== rpmA (Large ribosomal subunit protein bL27) in Akkermansia muciniphila ==

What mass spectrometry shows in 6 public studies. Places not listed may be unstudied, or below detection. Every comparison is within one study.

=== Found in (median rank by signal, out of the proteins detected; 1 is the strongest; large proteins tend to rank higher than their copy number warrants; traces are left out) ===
cultured cells | rank 340 of 1400 (4 studies, 190 to 710)
feces (Mus musculus with Bacteroides caecimuris with Akkermansia muciniphila) | rank 950 of 3900 (1 study)

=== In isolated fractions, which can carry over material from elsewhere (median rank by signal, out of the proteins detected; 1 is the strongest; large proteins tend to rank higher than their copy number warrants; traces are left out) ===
cultured cells, extracellular vesicles | rank 230 of 1200 (1 study)

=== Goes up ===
added Akkermansia muciniphila vs Bacteroides caecimuris alone, in control mice, in feces of gnotobiotic mice colonized with Bacteroides caecimuris: quantified only in wild type, +Akkermansia (n=6)
added Akkermansia muciniphila vs Bacteroides caecimuris alone, in Hsp60-deleted mice, in feces of gnotobiotic mice colonized with Bacteroides caecimuris: quantified only in Hsp60 deletion, +Akkermansia (n=6)

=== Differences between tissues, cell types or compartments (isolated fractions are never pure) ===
extracellular vesicles vs EV-free supernatant, in secreted fractions of Akkermansia muciniphila culture medium: 5× higher (n=3)